EH domain binding protein 1 (EHBP1) in Chlorocebus sabaeus [A0A0D9RQ98]

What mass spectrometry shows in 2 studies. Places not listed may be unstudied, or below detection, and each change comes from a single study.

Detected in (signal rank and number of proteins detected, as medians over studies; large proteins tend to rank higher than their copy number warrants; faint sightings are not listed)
- Vero E6 cells (Chlorocebus sabaeus with Severe acute respiratory syndrome coronavirus 2): no. 3800 of 6100 (1 study)
- Vero E6 cells: no. 4000 of 6100 (1 study)
- COS-7 cells: no. 5500 of 7900 (1 study)